== Mycolicibacterium smegmatis MSMEG_3955 (Homotrimeric NAD(P)H:flavin mononucleotide oxidoreductase) ==

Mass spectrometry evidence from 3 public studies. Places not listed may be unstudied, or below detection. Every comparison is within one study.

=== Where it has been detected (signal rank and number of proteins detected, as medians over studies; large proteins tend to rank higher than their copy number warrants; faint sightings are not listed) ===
- cultured cells | #570 of 3600 (3 studies, 250 to 2400)

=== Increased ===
- Mycolicibacterium smegmatis MC2 155 cultures grown in 7H9 medium | heat shock 45 °C for 3 h vs 37 °C, wild type | 4.7× (n=3)
- Mycolicibacterium smegmatis wild-type cells grown to mid-log phase in 7H9 medium | riboflavin supplementation vs none | 1.8× (n=3)